Drosophila melanogaster CG2396 FI03455p

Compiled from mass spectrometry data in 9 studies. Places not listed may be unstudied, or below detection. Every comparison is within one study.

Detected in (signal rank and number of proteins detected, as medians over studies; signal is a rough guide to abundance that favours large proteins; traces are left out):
  S2 cells | no. 840 of 1400 (1 study)
  S2 cells (Drosophila melanogaster with Cricket paralysis virus) | no. 870 of 1400 (1 study)
  S2R+ cells | no. 2300 of 4200 (1 study)
  prepupa | no. 3600 of 6900 (1 study)

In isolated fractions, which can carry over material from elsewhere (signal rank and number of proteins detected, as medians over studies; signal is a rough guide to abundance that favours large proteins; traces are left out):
  Kc167 cells, nucleus | no. 300 of 3600 (1 study)
  embryo, nucleus | no. 320 of 3600 (1 study)
  embryo, nuclear matrix | no. 220 of 1300 (1 study)
  L2-4 cells, final pellet | no. 580 of 3300 (1 study)

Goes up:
  dissected guts of adult female Drosophila melanogaster; P. entomophila infection (16 h) vs uninfected: 1.8× (n=5)

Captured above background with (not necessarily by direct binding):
  NeutrAvidin pull-downs of biotinylated proteins from fat body of Drosophila melanogaster larvae 6 h after wing imaginal disc ablation; cytosolic V5-TurboID vs lacZ without TurboID: quantified only in cytosolic V5-TurboID (n=3)